== Oryza sativa Os05g0291700 (Os05g0291700 protein) ==

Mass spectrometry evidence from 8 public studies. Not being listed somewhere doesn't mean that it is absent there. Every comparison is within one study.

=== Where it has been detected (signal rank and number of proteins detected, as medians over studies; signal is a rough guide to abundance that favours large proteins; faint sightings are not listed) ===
seedling | rank 140 of 4200 (1 study)
leaf | rank 260 of 6800 (4 studies, 72 to 1000)
shoot (Oryza sativa with Rhizoctonia solani) | rank 560 of 4300 (1 study)
shoot | rank 680 of 4300 (1 study)
leaf (Oryza sativa with Schizotetranychus oryzae) | rank 240 of 510 (1 study)

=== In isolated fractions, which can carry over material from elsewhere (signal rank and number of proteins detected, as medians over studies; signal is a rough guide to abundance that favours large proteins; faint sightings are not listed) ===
chloroplasts, membranes | rank 41 of 440 (1 study)
leaf, plasma membrane | rank 190 of 2000 (1 study)
shoot, extracellular vesicles | rank 990 of 3900 (1 study)

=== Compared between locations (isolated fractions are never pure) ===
seed vs leaf — Oryza sativa — 21-fold lower (n=3)